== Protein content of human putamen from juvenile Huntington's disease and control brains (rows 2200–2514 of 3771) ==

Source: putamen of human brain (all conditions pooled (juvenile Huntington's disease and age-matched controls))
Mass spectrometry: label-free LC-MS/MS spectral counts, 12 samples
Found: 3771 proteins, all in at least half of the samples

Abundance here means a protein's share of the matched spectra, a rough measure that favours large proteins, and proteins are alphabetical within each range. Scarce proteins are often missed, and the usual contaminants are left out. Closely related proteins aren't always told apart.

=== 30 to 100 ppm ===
AARSD1
ABCD3
ABCF1
ABHD14B
ABRAXAS2
ACADS
ACOT8
ACSS3
ACY1
ACYP1
ADRM1
ADSL
AGO1
AGPAT3
AGPAT4
AK2
ANKMY2
ANKRD13D
ANKRD63
ANP32B
AP1S1
AP3B1
APBA1
API5
ARFGAP2
ARHGAP44
ARL15
ARMCX3
ARSA
ATP5IF1
ATP5MK
ATP6AP2
ATP6V1G1
AVL9
B3GLCT
BBOX1
BCAP29
BPHL
BRI3BP
BTF3
BUB3
BZW1
C11orf68
C2CD4C
CA4
CACNA1E
CACNB1
CACNB3
CALCOCO1
CARM1
CASTOR2
CAV1
CBL
CBX1
CCS
CD14
CDIP1
CENPV
CERS2
CETN2
CHCHD4
CHMP1B
CHMP2A
CHMP5
CHMP6
CHN1
CLIP1
CNDP1
CNKSR2
COA3
COA6
COQ5
CPNE7
CRTC1
CSNK1G3
CTPS1
CYB5A
CYBRD1
CYLD
D2HGDH
DAAM1
DFFA
DHX15
DKK3
DLGAP4
DMD
DMXL1
DNAJB11
DNAJC13
DNAJC7
DOCK5
DPM1
DTX3
DYNLT3
ECPAS
EFHD1
EIF2B2
EIF3G
EIF3H
EIF4A3
EIF6
ELAVL4
ELMO2
EML1
ENTPD3
EPB41L1
ERMP1
EVL
FAH
FAM177A1
FAM98A
FNBP1
FUBP3
GABRA1
GABRB2
GAK
GALC
GCSH
GGH
GK
GMPPA
GMPPB
GORASP2
GPR37L1
GRIA3
GRM5
GSTM5
GSTT2B
GTPBP1
H1-2
H2AC21
H3-7
HERC4
HIGD1A
HOOK3
HOPX
HSBP1
HSD17B8
HSPA13
HTRA2
IBA57
IGSF1
IPO9
ITGA6
ITGB4
ITPK1
ITPKB
KCNA2
KLK6
KPNA1
L2HGDH
LACTB
LCMT1
LMBRD2
LPP
LRRC4B
LSM2
MANF
MAP7D2
MARK3
MECR
MICOS13
MLYCD
MMAB
MOGS
MSI2
MSRA
MT-ATP8
MT-ND2
MTSS2
MXRA7
MYDGF
MYEF2
MYG1
MYL6B
MYO1C
MYO1D
MYO1E
NAA15
NCSTN
NDUFB7
NES
NFU1
NLGN2
NME3
NOL3
NOP56
NT5DC3
NTRK2
NUDCD2
NUDT21
OCRL
OGFR
PCK2
PCYOX1L
PDCD10
PEX14
PEX19
PFDN4
PHLDB1
PIK3C3
PIK3R1
PLXNB2
POLR2M
PPM1E
PPP2R5A
PRAF2
PRKAA1
PRKAG1
PRRT3
PRXL2B
PTK2
PTPRN2
PYCR3
RAB11B
RAB12
RAB39B
RAB3B
RAB8A
RAC3
RAE1
RALBP1
RALGAPB
RALY
RANBP2
RAPGEF4
RASA1
RASGRF2
RDH14
REPS2
RIMBP2
ROCK2
RPA3
RPL14
RPL36
RPS17
RPS23
RPS25
RPS28
RRAGA
SAMHD1
SCD5
SCN2B
SCN4B
SCRN3
SEC31A
SEL1L
SF1
SF3A1
SF3B2
SHOC2
SKIC2
SKIC3
SLC14A1
SLC27A1
SLC6A9
SMPD3
SNRNP200
SNRPA1
SNU13
SNX12
SPTA1
SRCIN1
SRP54
SRP9
SRRT
STK38L
STUM
SUMO1
SUOX
SUPT5H
TACC1
TBCC
TBK1
TCEAL3
TESC
THEM6
TIMM10
TMCO1
TMED9
TMEM256
TMEM33
TMEM43
TMX1
TNIK
TOR1AIP1
TPM3
TPR
TRA2B
TRAPPC3
TRIM25
TSC2
TTC9
TWF1
U2AF1
UBE2H
UBE2O
UBLCP1
UBQLN4
UBXN4
UFSP2
UQCC2
USP11
VAMP7
VARS1
VPS16
VPS18
VPS25
VPS26C
VPS28
VPS33A
VPS35L
VPS4B
VPS53
ZYX